## LOC100816486 (Signal recognition particle subunit SRP68), Glycine max

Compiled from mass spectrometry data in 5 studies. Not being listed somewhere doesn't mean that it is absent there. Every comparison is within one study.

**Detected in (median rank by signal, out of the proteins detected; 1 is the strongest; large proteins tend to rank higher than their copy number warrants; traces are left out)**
  seed — #960 of 3500 (1 study)
  root — #1500 of 5500 (1 study)
  alternative protein food — #1500 of 4300 (1 study)
  radicle — #1400 of 3100 (1 study)
  leaf — #2500 of 7200 (1 study)